## Proteins crosslinked to poly(A) RNA in human HEK293e cells UV-irradiated before mitochondrial isolation

HEK293e cells were labelled with 4-thiouridine, which makes newly synthesised RNA photoreactive. The intact cells were then exposed to UV light, or left unirradiated as a control, before a crude mitochondrial fraction was prepared by differential centrifugation. Poly(A) RNA was pulled down from this fraction and the proteins bound to it were identified by mass spectrometry. Because crosslinking happens in the whole cell, RNA–protein complexes from the cytosol can stick to mitochondria and co-purify.

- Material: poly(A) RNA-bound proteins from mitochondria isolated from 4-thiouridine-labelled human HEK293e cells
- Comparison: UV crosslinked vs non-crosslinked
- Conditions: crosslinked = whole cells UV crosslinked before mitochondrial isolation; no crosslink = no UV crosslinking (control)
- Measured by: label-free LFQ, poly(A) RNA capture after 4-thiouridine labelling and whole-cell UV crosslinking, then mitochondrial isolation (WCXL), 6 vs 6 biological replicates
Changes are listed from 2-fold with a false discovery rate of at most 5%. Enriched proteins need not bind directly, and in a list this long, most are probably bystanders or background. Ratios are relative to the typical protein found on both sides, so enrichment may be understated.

Of 824 proteins tested, 104 were enriched.

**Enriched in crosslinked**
- CSDE1 | 120x, 6/6 agree
- FUBP3 | 88x, 6/6 agree
- CNBP | 82x, 6/6 agree
- HDLBP | 75x, 6/6 agree
- TIAL1 | 60x, 3/3 agree
- PUM1 | 50x, 5/5 agree
- PCBP1 | 27x, 6/6 agree
- PURB | 26x, 3/3 agree
- LRPPRC | 25x, 6/6 agree
- DDX3X/DDX3Y | 25x, 6/6 agree
- EIF4B | 22x, 6/6 agree
- YBX3 | 21x, 3/3 agree
- LSM14A | 21x, 2/2 agree
- PTCD3 | 21x, 6/6 agree
- FXR1 | 19x, 6/6 agree
- EIF3C/EIF3CL | 19x, 4/4 agree
- SYNCRIP | 17x, 6/6 agree
- ELAVL1 | 17x, 6/6 agree
- RPS2 | 16x, 6/6 agree
- PATL1 | 16x, 2/2 agree
- YBX1 | 15x, 6/6 agree
- CAPRIN1 | 15x, 6/6 agree
- SND1 | 15x, 6/6 agree
- IGF2BP2 | 15x, 3/3 agree
- G3BP1 | 13x, 5/5 agree
- PURA | 13x, 3/3 agree
- UBAP2L | 13x, 6/6 agree
- FASTKD2 | 12x, 5/5 agree
- EIF3A | 12x, 6/6 agree
- HNRNPA2B1 | 12x, 6/6 agree
- HNRNPC/HNRNPCL4/HNRNPCL1/… | 12x, 6/6 agree
- HNRNPK | 11x, 6/6 agree
- DDX21 | 11x, 4/4 agree
- TBRG4 | 11x, 6/6 agree
- KHSRP | 9.7x, 2/2 agree
- IGF2BP3 | 9.4x, 6/6 agree
- MRPL1 | 9.3x, 6/6 agree
- HNRNPH1 | 9.1x, 6/6 agree
- IGF2BP1 | 9x, 6/6 agree
- FASTKD5 | 9x, 2/2 agree
- FXR2 | 8.9x, 4/4 agree
- HNRNPL | 8.9x, 6/6 agree
- YTHDF2 | 8.6x, 6/6 agree
- SERBP1 | 8.4x, 6/6 agree
- TRMT10C | 8.3x, 6/6 agree
- PABPC4 | 8.2x, 6/6 agree
- G3BP2 | 8.1x, 5/5 agree
- LSM2 | 7.6x, 3/3 agree
- HNRNPA1/HNRNPA1L2 | 7.6x, 6/6 agree
- ATXN2L | 7.5x, 5/5 agree
- SSB | 7.5x, 2/2 agree
- MRPS31 | 7.5x, 5/5 agree
- DDX5 | 7.5x, 5/5 agree
- SLIRP | 7.1x, 6/6 agree
- LSM6 | 7.1x, 5/5 agree
- FAM120A | 6.7x, 5/5 agree
- GRSF1 | 6.7x, 6/6 agree
- PABPC1/PABPC3 | 6.3x, 6/6 agree
- PTBP1 | 5.8x, 6/6 agree
- LIN28B | 5.8x, 2/2 agree
- FMR1 | 5.8x, 4/4 agree
- ERAL1 | 5.4x, 4/4 agree
- RPS3 | 5.3x, 6/6 agree
- ALYREF | 5.3x, 3/3 agree
- RBMX | 5.1x, 5/5 agree
- PTCD1 | 5.1x, 6/6 agree
- LARP4 | 4.9x, 6/6 agree
- UBAP2 | 4.8x, 2/2 agree
- HNRNPD | 4.8x, 6/6 agree
- NUFIP2 | 4.6x, 4/4 agree
- HNRNPAB | 4.6x, 3/3 agree
- SRSF5 | 4.5x, 2/2 agree
- EIF4A1 | 4.4x, 6/6 agree
- MRPS5 | 4.3x, 5/5 agree
- RPL5 | 4.3x, 6/6 agree
- SRSF7 | 4.1x, 3/3 agree
- RPL14 | 4x, 5/5 agree
- STAU1 | 4x, 4/4 agree
- PRRC2A | 3.9x, 6/6 agree
- EIF4G1 | 3.9x, 6/6 agree
- SRSF1 | 3.7x, 6/6 agree
- POLRMT | 3.7x, 6/6 agree
- LSM3 | 3.7x, 3/3 agree
- MOV10 | 3.6x, 5/6 agree
- MRPS9 | 3.5x, 4/4 agree
- SRSF6 | 3.4x, 5/5 agree
- DDX17 | 3.1x, 5/5 agree
- DHX9 | 3x, 5/5 agree
- EDC4 | 2.9x, 3/3 agree
- SRSF3 | 2.8x, 4/4 agree
- SRSF2 | 2.8x, 4/4 agree
- RPS10 | 2.6x, 6/6 agree
- HNRNPU | 2.6x, 6/6 agree
- FUS | 2.5x, 6/6 agree
- MRPS23 | 2.5x, 6/6 agree
- MRPS2 | 2.4x, 6/6 agree
- EEF2 | 2.4x, 6/6 agree
- EDF1 | 2.2x, 5/5 agree
- EIF3G | 2.2x, 6/6 agree

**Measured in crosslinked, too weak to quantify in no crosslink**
- EIF4H | 6/6 replicates
- L1RE1 | 6/6 replicates
- FUBP1 | 6/6 replicates
- PTBP3 | 6/6 replicates
- PUM2 | 6/6 replicates

The most enriched proteins are mostly cytosolic mRNA-binding and translation factors, such as CSDE1, vigilin (HDLBP), TIAR, pumilio, the Y-box proteins, G3BP1, caprin-1 and eIF3 and eIF4 subunits. This shows that the crude mitochondrial fraction carries over many cytosolic mRNPs and should not be read as evidence that these proteins are inside mitochondria. Bona fide mitochondrial RNA binders such as LRPPRC, PTCD3, FASTKD2, FASTKD5 and ERAL1 are also enriched.